# Cox7b – Cytochrome c oxidase subunit 7B, mitochondrial in Mus musculus

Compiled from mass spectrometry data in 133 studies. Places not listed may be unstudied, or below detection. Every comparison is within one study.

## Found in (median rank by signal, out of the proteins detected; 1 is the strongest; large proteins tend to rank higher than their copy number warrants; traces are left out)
- brown adipose tissue	no. 200 of 6000 (4 studies, 160 to 1700)
- circle of Willis	no. 200 of 4000 (1 study)
- quadriceps muscle	no. 200 of 4200 (2 studies, 150 to 260)
- left ventricle	no. 220 of 4900 (3 studies, 170 to 1400)
- somatosensory cortex	no. 62 of 250 (1 study)
- hypothalamus	no. 400 of 6200 (4 studies, 200 to 750)
- kidney	no. 500 of 5700 (9 studies, middle half 420 to 1300)
- heart	no. 440 of 4200 (14 studies, middle half 270 to 840)
- hematopoietic progenitor cells	no. 600 of 6600 (1 study)
- right ventricle	no. 540 of 5000 (2 studies, 220 to 850)
- gastrocnemius muscle	no. 450 of 3400 (4 studies, 260 to 990)
- skeletal muscle fibers	no. 350 of 1800 (1 study)
- subcutaneous adipose tissue	no. 880 of 8700 (1 study)
- hepatocytes	no. 700 of 4900 (2 studies, 560 to 830)
- cardiomyocytes	no. 740 of 5500 (3 studies, 210 to 1600)
- visceral adipose tissue	no. 960 of 8700 (1 study)
- left atrium	no. 760 of 5500 (1 study)
- soleus muscle	no. 770 of 4800 (5 studies, 350 to 2700)
- pancreas	no. 950 of 7000 (3 studies, 250 to 2600)
- cecum	no. 750 of 4200 (1 study)
- astrocytes	no. 1000 of 6200 (1 study)
- colon epithelial cells	no. 800 of 3900 (2 studies, 440 to 1200)
- right atrium	no. 1000 of 5500 (1 study)
- tibialis anterior muscle	no. 760 of 3000 (1 study)
- lung tumor	no. 1200 of 5500 (1 study)
- epididymal white adipose tissue	no. 1200 of 5300 (4 studies, 960 to 1700)
- primary neurons	no. 1800 of 9200 (1 study)
- triceps brachii muscle	no. 880 of 2000 (1 study)
- small intestine epithelium	no. 1400 of 4200 (2 studies, 1100 to 1600)
- MII oocytes	no. 1300 of 4200 (2 studies, 990 to 1700)
- cortical cultures (Mus musculus with Human alphaherpesvirus 1)	no. 1300 of 4100 (1 study)
- late 2-cell embryo	no. 1500 of 5200 (2 studies, 990 to 2100)
- cultured microglia	no. 1800 of 7000 (1 study)
- pancreatic cancer cells	no. 1900 of 7100 (1 study)
- dorsal root ganglion	no. 2100 of 8800 (2 studies, 1400 to 2800)
- heart left ventricle	no. 1500 of 4200 (1 study)
- cortical neurons	no. 2000 of 6500 (2 studies, 720 to 3200)
- IMG microglial cells	no. 2100 of 7300 (1 study)
- cortical cultures	no. 1700 of 4200 (1 study)
- ventral tegmental area	no. 1600 of 3200 (1 study)
- diaphragm	no. 2200 of 6100 (1 study)
- aorta	no. 2000 of 4800 (1 study)
- retina	no. 2000 of 4800 (3 studies, 1400 to 2200)
- CD4+ T cells	no. 2500 of 7400 (2 studies, 930 to 4100)
- microglia	no. 2500 of 6600 (4 studies, 1400 to 3600)
- brain	no. 2500 of 6000 (10 studies, middle half 2000 to 3400)
- skin fibroblasts	no. 2600 of 5400 (1 study)
- striatum	no. 2900 of 6700 (2 studies, 2800 to 2900)
- rectus femoris muscle	no. 1800 of 2700 (1 study)
- hippocampal graft (Homo sapiens with Mus musculus)	no. 3100 of 7600 (1 study)
- NIH-3T3 cells	no. 2700 of 5500 (2 studies, 2400 to 3000)
- glomerulus	no. 3000 of 6200 (2 studies, 1900 to 4100)
- primary myoblasts	no. 2500 of 4100 (1 study)
- T cells	no. 3000 of 5700 (2 studies, 880 to 5100)
- thalamus	no. 3900 of 8800 (1 study)
- colon	no. 2900 of 4800 (1 study)
- muscle stem cells	no. 3500 of 6900 (1 study)
- cultured hippocampal neurons	no. 2900 of 4400 (1 study)
- spleen B cells	no. 3300 of 5300 (1 study)
- MEF cells	no. 3200 of 5100 (1 study)
- kidney tubules	no. 3700 of 5600 (1 study)
- cancer-associated fibroblasts	no. 3700 of 5500 (1 study)
- embryonic fibroblasts	no. 4400 of 6500 (3 studies, 2100 to 6200)
- hippocampal neurons	no. 5500 of 8000 (1 study)

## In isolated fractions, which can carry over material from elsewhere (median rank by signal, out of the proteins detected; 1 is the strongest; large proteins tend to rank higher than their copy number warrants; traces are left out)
- pancreas, peptide fraction (molecular weight cut-off filtrate)	no. 20 of 510 (1 study)
- GT1-7 cells, mitochondria	no. 140 of 3400 (1 study)
- heart, membranes	no. 130 of 2700 (1 study)
- brain, peptide fraction (molecular weight cut-off filtrate)	no. 65 of 630 (1 study)
- cerebral cortex, synaptosomes	no. 420 of 8100 (1 study)
- GT1-7 cells, light organelle pellet	no. 470 of 3500 (1 study)
- brain and spinal cord, myelin	no. 700 of 4400 (1 study)
- heart, decellularized extracellular matrix	no. 710 of 2600 (1 study)
- brown adipose tissue, mitochondria	no. 1000 of 4300 (1 study)
- retina photoreceptor segments, photoreceptor segments	no. 880 of 3000 (1 study)
- cerebral cortex, cytosol	no. 1700 of 8200 (1 study)
- kidney, nuclear extract	no. 1900 of 7200 (1 study)

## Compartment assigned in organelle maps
- mitochondrion	liver

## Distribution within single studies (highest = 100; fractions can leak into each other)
- right atrium 100, left atrium 94, right ventricle 90, left ventricle 29
- kidney 100, brain 49, liver 38
- dorsal spinal cord 100, dorsal root ganglion 45

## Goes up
- B cells purified from lymph nodes of adult C57BL/6 mice; anti-CD40 (40 h) vs naive: 13-fold (n=3)
- B cells purified from lymph nodes of adult C57BL/6 mice; anti-CD40 + IL-4 (40 h) vs naive: 10-fold (n=3)
- B cells purified from lymph nodes of adult C57BL/6 mice; anti-IgM + anti-CD40 (40 h) vs naive: 7.6-fold (n=3)
- biceps femoris muscle of young mice; voluntary wheel running vs sedentary, male mice at ZT16: 1.7-fold (n=3)
- membrane fraction of bone marrow cells from INR leukemic mice cultured ex vivo; methyl beta-cyclodextrin (6 h) vs vehicle: 1.7-fold (n=3)
- mouse embryonic fibroblasts and early iPSC colonies during reprogramming with Yamanaka factors; CYLD-deficient vs wild-type, day 3 of reprogramming: 3.1-fold (n=3)
- mouse embryonic fibroblasts and early iPSC colonies during reprogramming with Yamanaka factors; CYLD-deficient vs wild-type, day 4 of reprogramming: 1.7-fold (n=3)
- liver of male C57BL/6 mice; NPLC0393 vs no NPLC0393, both with CCl4: 1.5-fold (n=3)
- subcutaneous white adipose tissue of male C57BL/6J mice; cold (5 °C) vs thermoneutral (30 °C), 3 weeks: 3.6-fold (n=5)

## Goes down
- primary B cells from mouse lymph nodes; activated vs naive: quantified only in Naive (n=3)
- primary CD4+ T cells from mice transduced with a Foxk1 vector vs primary CD4+ T cells from mice transduced with an empty vector; FOXK1 overexpression vs empty vector, both activated with CD3/CD28 for 48 h: 2.1-fold (n=4)
- CD8+ T cells from wild-type mice; CD3/CD28 stimulation for 48 h vs not stimulated, Foxk1 knockout: 1.6-fold (n=4)
- in vitro activated cytotoxic T lymphocytes from mouse, maintained in IL-2; Usp30 knockout vs wild type, IL-2 maintained: 4.1-fold (n=4)
- in vitro activated cytotoxic T lymphocytes from mouse, maintained in IL-2; Usp30 knockout vs wild type, both restimulated with anti-CD3 for 4.5 h: 5.3-fold (n=4)
- in vitro activated cytotoxic T lymphocytes from mouse, maintained in IL-2; Usp30 knockout vs wild type, both restimulated with anti-CD3 for 4.5 h plus cycloheximide: 5.1-fold (n=4)
- mouse embryonic fibroblasts and early iPSC colonies during reprogramming with Yamanaka factors; day 3 vs day 0 of reprogramming, wild-type: 3-fold (n=3)
- gastrocnemius muscle of adult male mice; COX10 knockout vs wild type: 5.6-fold (n=3)
- heart tissue of mice; heterozygous Chchd10 mutant knock-in vs wild type: 3.7-fold (n=4)
- Percoll-purified mitochondria from hearts of mice; Polrmt knockout vs control: 2.9-fold (n=9)
- Percoll-purified mitochondria from hearts of mice; Lrpprc knockout vs control: quantified only in Lrpprc control (n=3)
- Percoll-purified mitochondria from hearts of mice; Lrpprc knockout vs control at 7 weeks of age: 3.6-fold (n=4)
- hearts of mice; AAV wild-type Rbm20 vs PBS, in wild-type mice: 1.3-fold (n=4)
- hearts of mice; Rbm20-R636Q homozygous (DCM) vs wild type, both given PBS: 1.5-fold (n=4)
- kidney of adult mice; unilateral ureteral obstruction vs sham operation: 2.4-fold (n=5)
- kidney of male mice; ischemia-reperfusion injury vs sham, both on control diet: 1.6-fold (n=3)
- kidney of mice with hepatocyte-specific Uox deletion and control mice; liver-specific Uox knockout vs control: 1.6-fold (n=6)
- liver of BALB/c nude mice; SEKI melanoma xenograft cachexia vs tumour-free controls, females: 1.3-fold (n=2)
- liver of male C57BL/6 mice; CCl4 vs olive oil control: 1.4-fold (n=3)
- liver of adult male CD2F1 mice; C26 tumour-bearing cachexia vs PBS control, both vehicle-treated: 1.7-fold (n=4)
- RAW264.7-Dox-Cas9 mouse macrophage cells with Cas9 induced by doxycycline; Psmb7 knockout vs ROSA control knockout, both stimulated with LPS: 1.6-fold (n=3)
- right ventricle of mice; Pkp2 conditional knockout vs control: 2.4-fold (n=5)
- striatum of 30-week-old male mice; PolgA mtDNA mutator vs wild type, both sedentary: 1.4-fold (n=4)

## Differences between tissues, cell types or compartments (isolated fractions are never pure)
- Mus musculus; dorsal spinal cord vs dorsal root ganglia: 2.2-fold higher (n=6)
- Mus musculus; kidney vs brain: 2-fold higher (n=2)
- Mus musculus; kidney vs brain: 1.5-fold higher (n=2)
- Mus musculus nuclear extract; kidney vs liver, ZT4: 1.6-fold higher (n=3)
- Mus musculus nuclear extract; kidney vs liver, ZT7: 2.9-fold higher (n=3)
- Mus musculus nuclear extract; kidney vs liver, ZT10: 2.4-fold higher (n=3)
- heart tissue of mice; left atrium vs left ventricle: 2.6-fold higher (n=3)
- Mus musculus nuclear extract; lung vs liver, ZT10: 3-fold lower (n=3)
- mouse neural stem cells; nucleus vs whole cell input: 1.6-fold lower (n=4)
- Mus musculus; outer nuclear layer vs photoreceptor segments, in control mice: 7.6-fold lower (n=6)
- Mus musculus; epithelial cell-enriched fraction vs whole jejunum tissue: 2.2-fold higher (n=9)